## metaxin 2 (MTX2), Equus caballus

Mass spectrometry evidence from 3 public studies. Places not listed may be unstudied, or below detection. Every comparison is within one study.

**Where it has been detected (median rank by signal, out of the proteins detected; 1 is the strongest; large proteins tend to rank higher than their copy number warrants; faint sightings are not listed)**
* right atrium — #650 of 4800 (1 study)
* right ventricle — #700 of 4600 (1 study)
* left ventricle — #720 of 4500 (1 study)
* left atrium — #1100 of 3500 (2 studies, 680 to 1500)
* superficial digital flexor tendon — #1900 of 4600 (1 study)
* deep digital flexor tendon — #1800 of 3900 (1 study)
* common digital extensor tendon — #1800 of 3800 (1 study)